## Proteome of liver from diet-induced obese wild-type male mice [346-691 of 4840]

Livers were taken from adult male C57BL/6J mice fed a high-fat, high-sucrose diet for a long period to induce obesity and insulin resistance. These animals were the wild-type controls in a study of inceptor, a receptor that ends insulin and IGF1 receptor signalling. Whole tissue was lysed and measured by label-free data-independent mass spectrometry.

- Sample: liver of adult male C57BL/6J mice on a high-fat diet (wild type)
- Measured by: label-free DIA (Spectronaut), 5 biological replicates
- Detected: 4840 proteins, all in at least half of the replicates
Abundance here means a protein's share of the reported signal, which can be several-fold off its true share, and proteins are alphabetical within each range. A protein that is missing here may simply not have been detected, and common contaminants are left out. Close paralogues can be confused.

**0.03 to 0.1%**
Acsm3 (Acyl-coenzyme A synthetase ACSM3, mitochondrial); Aldh1b1 (Aldehyde dehydrogenase X, mitochondrial); Apoa1 (Apolipoprotein A-I); Apoc3 (Isoform of P33622, Apolipoprotein C-III); Asb6 (Ankyrin repeat and SOCS box protein 6); Asgr2 (Asialoglycoprotein receptor 2); Atp5f1d (ATP synthase F(1) complex subunit delta, mitochondrial); Banf1 (Barrier-to-autointegration factor); Blvrb (Flavin reductase (NADPH)); Calm1/Calm2/Calm3 (Calmodulin-1); Calu (Calumenin); Cdc42 (Cell division control protein 42 homolog); Cebpa (CCAAT/enhancer-binding protein alpha); Ces2c (Acylcarnitine hydrolase); Cfl1 (Cofilin-1); Chdh (Choline dehydrogenase, mitochondrial); Cnn3 (Calponin-3); Comt (Catechol O-methyltransferase); Ctsz (Cathepsin Z); Cyp2a5 (Isoform of P20852, Cyp2a4 protein); Dhrs4 (Dehydrogenase/reductase SDR family member 4); Dlst (Dihydrolipoyllysine-residue succinyltransferase component of 2-oxoglutarate dehydrogenase complex, mitochondrial); Ech1 (Delta(3,5)-Delta(2,4)-dienoyl-CoA isomerase, mitochondrial); Eef2 (Elongation factor 2); Erp44 (Endoplasmic reticulum resident protein 44); Fmo5 (Flavin-containing monooxygenase 5); Gbe1 (1,4-alpha-glucan-branching enzyme).
Gchfr (GTP cyclohydrolase 1 feedback regulatory protein); Gnb2 (Guanine nucleotide-binding protein G(I)/G(S)/G(T) subunit beta-2); Gstm1 (Glutathione S-transferase Mu 1); Hmgcl (Hydroxymethylglutaryl-CoA lyase, mitochondrial); Ldhd (Probable D-lactate dehydrogenase, mitochondrial); Lin7a (Protein lin-7 homolog A); Macroh2a1 (Core histone macro-H2A.1); Mat2a (S-adenosylmethionine synthase isoform type-2); Mtarc2 (Mitochondrial amidoxime reducing component 2); Mtch2 (Mitochondrial carrier homolog 2); Mup2 (Major urinary protein 2); Ndufs2 (NADH dehydrogenase [ubiquinone] iron-sulfur protein 2, mitochondrial); Nipsnap1 (Protein NipSnap homolog 1); Nit2 (Omega-amidase NIT2); Pcbd1 (Pterin-4-alpha-carbinolamine dehydratase); Pcca (Propionyl-CoA carboxylase alpha chain, mitochondrial); Pepd (Xaa-Pro dipeptidase); Pfn1 (Profilin-1); Pgrmc2 (Membrane-associated progesterone receptor component 2); Pkm (Pyruvate kinase PKM); Pls3 (Plastin-3); Ppib (Peptidyl-prolyl cis-trans isomerase B); Ptges3 (Prostaglandin E synthase 3); Pygb (Glycogen phosphorylase, brain form); Pygl (Glycogen phosphorylase, liver form); Rdh7 (Retinol dehydrogenase 7); Rdx (Radixin).
Rpl19 (Large ribosomal subunit protein eL19); Rpl24 (Large ribosomal subunit protein eL24); Rpl37 (Large ribosomal subunit protein eL37); Rpl6 (Large ribosomal subunit protein eL6); Rps7 (Small ribosomal subunit protein eS7); Sephs2 (Selenide, water dikinase 2); Slc10a1 (Hepatic sodium/bile acid cotransporter); Slc27a2 (Long-chain fatty acid transport protein 2); Slc2a2 (Solute carrier family 2, facilitated glucose transporter member 2); Snx3 (Isoform of O70492, Sorting nexin-3); Sult1d1 (Sulfotransferase 1 family member D1); Suox (Sulfite oxidase, mitochondrial); Tecr (Isoform of Q9CY27, Very-long-chain enoyl-CoA reductase); Thrap3 (Thyroid hormone receptor-associated protein 3); Timm8a1 (Mitochondrial import inner membrane translocase subunit Tim8 A); Timm9 (Mitochondrial import inner membrane translocase subunit Tim9); Tst (Thiosulfate sulfurtransferase); Ttr (Transthyretin); Tuba8 (Tubulin alpha-8 chain); Ugt2b36 (UDP-glucuronosyltransferase); Vdac1 (Non-selective voltage-gated ion channel VDAC1); Ywhae (14-3-3 protein epsilon).

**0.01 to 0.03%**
Aarsd1 (Alanyl-tRNA editing protein Aarsd1); Abhd11 (sn-1-specific diacylglycerol lipase ABHD11); Acadvl (Very long-chain specific acyl-CoA dehydrogenase, mitochondrial); Acly (ATP-citrate synthase); Acot1 (Acyl-coenzyme A thioesterase 1); Acsl1 (Long-chain-fatty-acid--CoA ligase 1); Acsl5 (Long-chain-fatty-acid--CoA ligase 5); Actn4 (Alpha-actinin-4).
Actr2 (Actin-related protein 2); Actr3 (Actin-related protein 3); Acy1 (Isoform of Q99JW2, N-acyl-L-amino-acid amidohydrolase); Adk (Adenosine kinase); Aifm1 (Apoptosis-inducing factor 1, mitochondrial); Ak3 (GTP:AMP phosphotransferase AK3, mitochondrial); Akr1c19 (Aldo_ket_red domain-containing protein); Anp32a (Acidic leucine-rich nuclear phosphoprotein 32 family member A).
Aox3 (Aldehyde oxidase 3); Ap2s1 (AP-2 complex subunit sigma); Apeh (Acylamino-acid-releasing enzyme); Apoc1 (Apolipoprotein C-I); Arf3 (ADP-ribosylation factor 3); Arrb2 (Beta-arrestin-2); As3mt (Arsenite methyltransferase); Atp1a2 (Sodium/potassium-transporting ATPase subunit alpha-2).
Atp1b1 (Sodium/potassium-transporting ATPase subunit beta-1); Atp5pf (ATP synthase peripheral stalk subunit F6, mitochondrial); Atp6v1a (V-type proton ATPase catalytic subunit A); Blvra (Biliverdin reductase A); Bphl (Serine hydrolase BPHL); Btf3l4 (Transcription factor BTF3 homolog 4); Carhsp1 (Calcium-regulated heat stable protein 1); Cbs (Cystathionine beta-synthase).
Ccs (Copper chaperone for superoxide dismutase); Ces2e (Pyrethroid hydrolase Ces2e); Cltc (Clathrin heavy chain 1); Cmbl (Carboxymethylenebutenolidase homolog); Copa (Coatomer subunit alpha); Cope (Coatomer subunit epsilon); Cox5b (Cytochrome c oxidase subunit 5B, mitochondrial); Cox7a2 (Cytochrome c oxidase subunit 7A2, mitochondrial).
Cox7b (Cytochrome c oxidase subunit 7B, mitochondrial); Cox7c (Cytochrome c oxidase subunit 7C, mitochondrial); Cpox (Oxygen-dependent coproporphyrinogen-III oxidase, mitochondrial); Cpt2 (Carnitine O-palmitoyltransferase 2, mitochondrial); Creg1 (Protein CREG1); Cstb (Cystatin-B); Ctnna1 (Catenin alpha-1); Ctsd (Cathepsin D).
Ctsl (Procathepsin L); Cxadr (Coxsackievirus and adenovirus receptor homolog); Cyb5r3 (NADH-cytochrome b5 reductase 3); Cyp2d10 (Cytochrome P450 2D10); Cyp2d22 (Cytochrome P450 CYP2D22); Cyp2d26 (Cytochrome P450 2D26); Cyp2d9 (Cytochrome P450 2D9); Cyp2f2 (Cytochrome P450 2F2).
Cyp2j5 (Cytochrome P450 2J5); Cyp4a10 (Cytochrome P450 4A10); Dap (Death-associated protein 1); Dbt (Lipoamide acyltransferase component of branched-chain alpha-keto acid dehydrogenase complex, mitochondrial); Ddx5 (Probable ATP-dependent RNA helicase DDX5); Decr2 (Peroxisomal 2,4-dienoyl-CoA reductase [(3E)-enoyl-CoA-producing]); Dld (Dihydrolipoyl dehydrogenase, mitochondrial); Dmgdh (Dimethylglycine dehydrogenase, mitochondrial).
Dnm1l (Dynamin-1-like protein); Dnm3 (Dynamin-3); Dnpep (Aspartyl aminopeptidase); Dusp3 (Dual specificity protein phosphatase 3); Ebp (3-beta-hydroxysteroid-Delta(8),Delta(7)-isomerase); Eci2 (Enoyl-CoA delta isomerase 2); Eef1g (Elongation factor 1-gamma); Efhd2 (Isoform of Q9D8Y0, EF-hand domain-containing protein D2).
Eif3a (Eukaryotic translation initiation factor 3 subunit A); Eif3f (Eukaryotic translation initiation factor 3 subunit F); Eif3h (Eukaryotic translation initiation factor 3 subunit H); Eif3i (Eukaryotic translation initiation factor 3 subunit I); Eif4a2 (Eukaryotic initiation factor 4A-II); Eloc (Elongin-C); Etf1 (Eukaryotic peptide chain release factor subunit 1); Fabp2 (Fatty acid-binding protein, intestinal).
Fabp5 (Fatty acid-binding protein 5); Fam162a (Protein FAM162A); Farsa (Phenylalanine--tRNA ligase alpha subunit); Fcgrt (IgG receptor FcRn large subunit p51); Fkbp2 (Peptidyl-prolyl cis-trans isomerase FKBP2); Fkbp3 (Peptidyl-prolyl cis-trans isomerase FKBP3); Flnb (Filamin-B); Fn1 (Fibronectin).
Fus (RNA-binding protein FUS); Galm (Galactose mutarotase); Ganab (Neutral alpha-glucosidase AB); Gc (Vitamin D-binding protein); Gcdh (Glutaryl-CoA dehydrogenase, mitochondrial); Gclc (Glutamate--cysteine ligase catalytic subunit); Gdi2 (Rab GDP dissociation inhibitor beta); Ggact (Gamma-glutamylaminecyclotransferase).
Ggcx (Vitamin K-dependent gamma-carboxylase); Glod4 (Glyoxalase domain-containing protein 4); Gls2 (Glutaminase liver isoform, mitochondrial); Glyctk (Isoform of Q8QZY2, Glycerate kinase); Gm21936 (Eukaryotic translation initiation factor 4C); Gm49804 (Gm49804 readthrough, Nudix hydrolase domain-containing protein); Gpt (Alanine aminotransferase 1); Grhpr (Glyoxylate reductase/hydroxypyruvate reductase).
Grn (Progranulin); Gsta4 (Glutathione S-transferase A4); Gstm6 (Glutathione S-transferase Mu 6); Gstt3 (Glutathione S-transferase theta-3); H2ax (Histone H2AX); Haao (3-hydroxyanthranilate 3,4-dioxygenase); Hacl1 (2-hydroxyacyl-CoA lyase 1); Hadh (Hydroxyacyl-coenzyme A dehydrogenase, mitochondrial).
Hadha (Trifunctional enzyme subunit alpha, mitochondrial); Hadhb (Trifunctional enzyme subunit beta, mitochondrial); Hagh (Isoform of Q99KB8, Hydroxyacylglutathione hydrolase, mitochondrial); Hmbs (Porphobilinogen deaminase); Hnrnpu (Heterogeneous nuclear ribonucleoprotein U); Hsd11b1 (11-beta-hydroxysteroid dehydrogenase 1); Hsd17b4 (Peroxisomal multifunctional enzyme type 2); Hspa1b/Hspa1a (Heat shock 70 kDa protein 1B).
Hspb8 (Heat shock protein beta-8); Hspg2 (Isoform of Q05793, Basement membrane-specific heparan sulfate proteoglycan core protein); Htatip2 (Protein HTATIP2); Hyou1 (Hypoxia up-regulated protein 1); Iah1 (Isoamyl acetate-hydrolyzing esterase 1 homolog); Idh3a (Isocitrate dehydrogenase [NAD] subunit alpha, mitochondrial); Igha (Isoform of A0A0A6YXW6, Immunoglobulin heavy constant alpha); Ighg2b (Isoform of P01867, Immunoglobulin heavy constant gamma 2B).
Immt (MICOS complex subunit Mic60); Isg15 (Ubiquitin-like protein ISG15); Jchain (Immunoglobulin J chain); Kcnq2 (Potassium voltage-gated channel subfamily KQT member 2); Krt8 (Keratin, type II cytoskeletal 8); Kynu (Kynureninase); Lasp1 (LIM and SH3 domain protein 1); Lcp1 (Plastin-2).
Lgals1 (Galectin-1); Lgals9 (Galectin-9); Lima1 (LIM domain and actin-binding protein 1); Lman1 (Protein ERGIC-53); Lmna (Prelamin-A/C); Macrod1 (ADP-ribose glycohydrolase MACROD1); Map1a (Microtubule-associated protein 1A); Mbnl1 (Muscleblind-like protein 1).
Mccc1 (Methylcrotonoyl-CoA carboxylase subunit alpha, mitochondrial); Mgat5b (Alpha-1,6-mannosylglycoprotein 6-beta-N-acetylglucosaminyltransferase B); Mix23 (Protein MIX23); Mpc1 (Mitochondrial pyruvate carrier 1); Mpc2 (Mitochondrial pyruvate carrier 2); Mpst (3-mercaptopyruvate sulfurtransferase); Mri1 (Methylthioribose-1-phosphate isomerase); Mrpl46 (Large ribosomal subunit protein mL46).
Mrps35 (Small ribosomal subunit protein mS35); Msra (Mitochondrial peptide methionine sulfoxide reductase); Msrb1 (Methionine-R-sulfoxide reductase B1); Mt-Cyb (Cytochrome b); Mtco2 (Cytochrome c oxidase subunit 2); Mug1 (Murinoglobulin-1); Mug2 (Murinoglobulin-2); Mup14 (Isoform of A2CEK7, Lipocln_cytosolic_FA-bd_dom domain-containing protein).
Myh10 (Isoform of Q61879, Myosin-10); Myh9 (Myosin-9); Ncl (Nucleolin); Ndufa13 (NADH dehydrogenase [ubiquinone] 1 alpha subcomplex subunit 13); Ndufa9 (NADH dehydrogenase [ubiquinone] 1 alpha subcomplex subunit 9, mitochondrial); Ndufab1 (Acyl carrier protein, mitochondrial); Ndufb10 (NADH dehydrogenase [ubiquinone] 1 beta subcomplex subunit 10); Ndufb11 (NADH dehydrogenase [ubiquinone] 1 beta subcomplex subunit 11, mitochondrial).
Ndufb5 (NADH dehydrogenase [ubiquinone] 1 beta subcomplex subunit 5, mitochondrial); Ndufb7 (NADH dehydrogenase [ubiquinone] 1 beta subcomplex subunit 7); Ndufc2 (NADH dehydrogenase [ubiquinone] 1 subunit C2); Ndufs1 (NADH-ubiquinone oxidoreductase 75 kDa subunit, mitochondrial); Ndufs6 (NADH dehydrogenase [ubiquinone] iron-sulfur protein 6, mitochondrial); Nherf1 (Na(+)/H(+) exchange regulatory cofactor NHE-RF1); Nit1 (Deaminated glutathione amidase); Npm1 (Nucleophosmin).
Nsdhl (Sterol-4-alpha-carboxylate 3-dehydrogenase, decarboxylating); Nudt19 (Acyl-coenzyme A diphosphatase NUDT19); Otub1 (Ubiquitin thioesterase OTUB1); Pa2g4 (Proliferation-associated protein 2G4); Pafah1b2 (Platelet-activating factor acetylhydrolase IB subunit alpha2); Papss2 (Bifunctional 3'-phosphoadenosine 5'-phosphosulfate synthase 2); Pcbp2 (Poly(rC)-binding protein 2); Pcnp (PEST proteolytic signal-containing nuclear protein).
Pcyt2 (Ethanolamine-phosphate cytidylyltransferase); Pdhb (Pyruvate dehydrogenase E1 component subunit beta, mitochondrial); Pdia6 (Protein disulfide-isomerase A6); Pdlim5 (PDZ and LIM domain protein 5); Pdzk1 (Isoform of Q9JIL4, Na(+)/H(+) exchange regulatory cofactor NHE-RF3); Phb1 (Prohibitin 1); Phf5a (PHD finger-like domain-containing protein 5A); Phyhd1 (Phytanoyl-CoA dioxygenase domain-containing protein 1).
Plb1 (Phospholipase B1, membrane-associated); Plcl2 (Inactive phospholipase C-like protein 2); Plpbp (Pyridoxal phosphate homeostasis protein); Pon2 (Serum paraoxonase/arylesterase 2); Ppa2 (Inorganic pyrophosphatase 2, mitochondrial); Ppid (Peptidyl-prolyl cis-trans isomerase D); Ppif (Peptidyl-prolyl cis-trans isomerase F, mitochondrial); Ppp1r7 (Protein phosphatase 1 regulatory subunit 7).
Ppp2r1a (Serine/threonine-protein phosphatase 2A 65 kDa regulatory subunit A alpha isoform); Prdx2 (Peroxiredoxin-2); Psap (Prosaposin); Psma7 (Proteasome subunit alpha type-7); Psmb2 (Proteasome subunit beta type-2); Psmb6 (Proteasome subunit beta type-6); Psmc1 (26S proteasome regulatory subunit 4); Psmc4 (26S proteasome regulatory subunit 6B).
Psmd1 (26S proteasome non-ATPase regulatory subunit 1); Psmd7 (26S proteasome non-ATPase regulatory subunit 7); Psme1 (Proteasome activator complex subunit 1); Ptgr3 (Prostaglandin reductase-3); Pura (Transcriptional activator protein Pur-alpha); Pzp (Pregnancy zone protein); Rab21 (Ras-related protein Rab-21); Ranbp1 (Ran-specific GTPase-activating protein).
Rbm39 (RNA-binding protein 39); Rbp4 (Retinol-binding protein 4); Rmdn3 (Regulator of microtubule dynamics protein 3); Rpl11 (Large ribosomal subunit protein uL5); Rpl22 (Large ribosomal subunit protein eL22); Rpl27a (Large ribosomal subunit protein uL15); Rpl28 (Large ribosomal subunit protein eL28); Rpl3 (Large ribosomal subunit protein uL3).
Rpl32 (Large ribosomal subunit protein eL32); Rpl35 (Large ribosomal subunit protein uL29); Rps15a (Small ribosomal subunit protein uS8); Rps17 (Small ribosomal subunit protein eS17); Rps27l (Small ribosomal subunit protein eS27-like); Rps28 (Small ribosomal subunit protein eS28); Rps3 (Small ribosomal subunit protein uS3); Rrbp1 (Isoform of Q99PL5, Rib_recp_KP_reg domain-containing protein).
Sdha (Succinate dehydrogenase [ubiquinone] flavoprotein subunit, mitochondrial); Sec14l4 (SEC14-like protein 4); Sec23a (Protein transport protein Sec23A); Sec31a (Protein transport protein Sec31A); Sec61b (Protein transport protein Sec61 subunit beta); Septin2 (Septin-2); Serpina3k (Isoform of P07759, Serine protease inhibitor A3K); Slc25a1 (Tricarboxylate transport protein, mitochondrial).
Slc25a11 (Mitochondrial 2-oxoglutarate/malate carrier protein); Slc27a5 (Long-chain fatty acid transport protein 5); Slc39a7 (Zinc transporter SLC39A7); Snap91 (Clathrin coat assembly protein AP180); Snrpg (Small nuclear ribonucleoprotein G); Srsf3 (Serine/arginine-rich splicing factor 3); Sucla2 (Succinate--CoA ligase [ADP-forming] subunit beta, mitochondrial); Tars1 (Threonine--tRNA ligase 1, cytoplasmic).
Tgm2 (Protein-glutamine gamma-glutamyltransferase 2); Tmed9 (Transmembrane emp24 domain-containing protein 9); Tmem254 (Transmembrane protein 254); Tmem256 (Transmembrane protein 256); Tmsb4x (Thymosin beta-4); Tmt1b (Thiol S-methyltransferase TMT1B); Tomm70 (Mitochondrial import receptor subunit TOM70); Tpm3 (Isoform of P21107, Tropomyosin alpha-3 chain).
Tubb2a (Tubulin beta-2A chain); Txndc12 (Thioredoxin domain-containing protein 12); Txnl1 (Thioredoxin-like protein 1); Ugt1a1 (UDP-glucuronosyltransferase 1A1); Upb1 (Beta-ureidopropionase); Uqcrh (Cytochrome b-c1 complex subunit 6, mitochondrial); Uqcrq (Cytochrome b-c1 complex subunit 8); Urah (5-hydroxyisourate hydrolase).
Usp5 (Ubiquitin carboxyl-terminal hydrolase 5); Vapa (Vesicle-associated membrane protein-associated protein A); Vwa8 (von Willebrand factor A domain-containing protein 8); Wars1 (Tryptophan--tRNA ligase, cytoplasmic); Zc3h15 (Zinc finger CCCH domain-containing protein 15); Zmat2 (Zinc finger matrin-type protein 2).